# NRPB12 (DNA-directed RNA polymerases II, IV and V subunit 12), Arabidopsis thaliana

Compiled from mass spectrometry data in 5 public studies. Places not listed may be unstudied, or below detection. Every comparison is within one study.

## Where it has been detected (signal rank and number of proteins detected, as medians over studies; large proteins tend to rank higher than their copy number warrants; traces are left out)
* seedling — no. 2800 of 5800 (2 studies, 2400 to 3300)
* whole plant — no. 5200 of 10000 (1 study)
* seed — no. 5200 of 7800 (1 study)

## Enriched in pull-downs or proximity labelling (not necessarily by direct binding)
* anti-GFP pull-downs from nuclear extracts of induced inflorescences of Arabidopsis thaliana pSPL:SPL-GFP pAP1:AP1-GR ap1 cal plants at 9 days after induction vs nuclear extracts of induced inflorescences of Arabidopsis thaliana pSPL:SPL-GFP pAP1:AP1-GR ap1 cal plants at 9 days after induction | SPL-GFP anti-GFP pull-down vs input | 60-fold (n=4)